Title: Pseudomonas putida rpmA – Large ribosomal subunit protein bL27

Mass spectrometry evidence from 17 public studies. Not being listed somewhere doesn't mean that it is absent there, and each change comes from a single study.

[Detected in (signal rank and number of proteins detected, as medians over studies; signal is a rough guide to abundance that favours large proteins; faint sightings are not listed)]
  cultured cells	#230 of 2000 (16 studies, middle half 180 to 330)

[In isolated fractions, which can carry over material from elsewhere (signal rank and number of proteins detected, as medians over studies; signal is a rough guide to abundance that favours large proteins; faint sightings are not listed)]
  cultured cells, membranes	#150 of 2400 (1 study)

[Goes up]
  Pseudomonas putida KT2440 carrying an empty vector; 1 g/L isoprenol vs no isoprenol: 1.9-fold (n=4)

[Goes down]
  membrane-enriched fraction of cultured Pseudomonas putida BIRD-1 ΔaepXVW mutant cells; 2-aminoethylphosphonate as sole phosphorus source vs low phosphate: 2.2-fold (n=3)
  Pseudomonas putida KT2440 wild-type strain cultures; acetate vs glucose as carbon source: 10-fold (n=3)
  Pseudomonas putida KT2440 wild-type cells carrying plasmid pTE518; 0.5 g/L isoprenol vs glucose: 1.6-fold (n=2)
  Pseudomonas putida KT2440 CRISPRi strains engineered for isoprenol production; CRISPRi PP_0368+PP_0528+PP_0812 vs control strain: 1.8-fold (n=3)
  Pseudomonas putida KT2440 CRISPRi strains engineered for isoprenol production; CRISPRi PP_0368+PP_0751+PP_0812 vs control strain: 2.9-fold (n=3)
  Pseudomonas putida KT2440 CRISPRi strains engineered for isoprenol production; CRISPRi PP_0368+PP_0751+PP_0813 vs control strain: 2.8-fold (n=3)
  Pseudomonas putida KT2440 CRISPRi strains engineered for isoprenol production; CRISPRi PP_0368+PP_0751+PP_4189 vs control strain: 2.7-fold (n=3); this study has 8 more such comparisons